Staphylococcus aureus SAUSA300_0777 – Cold shock protein CspA

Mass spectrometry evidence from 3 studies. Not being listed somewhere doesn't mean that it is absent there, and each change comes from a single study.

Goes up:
• growth in milk vs growth on bovine serum, in Staphylococcus aureus JE2 (MRSA) cultures grown on agar: 9.4× (n=5)

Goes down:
• 6 µM L15 (5 h) vs DMSO, in Staphylococcus aureus USA300 Lac (JE2) cells: 5.4× (n=4)
• 16 h vs 3 h of growth, in cells of Staphylococcus aureus USA300 LAC grown in TSB: 2.4× (n=4)
• 6 h vs 3 h of growth, in secreted proteins from Staphylococcus aureus USA300 LAC cultures grown in TSB: 5.7× (n=4)
• 16 h vs 3 h of growth, in secreted proteins from Staphylococcus aureus USA300 LAC cultures grown in TSB: 14× (n=4)
• growth on bovine serum vs growth on BHI, in Staphylococcus aureus JE2 (MRSA) cultures grown on agar: 26× (n=5)
• growth in milk vs growth on BHI, in Staphylococcus aureus JE2 (MRSA) cultures grown on agar: 3× (n=5)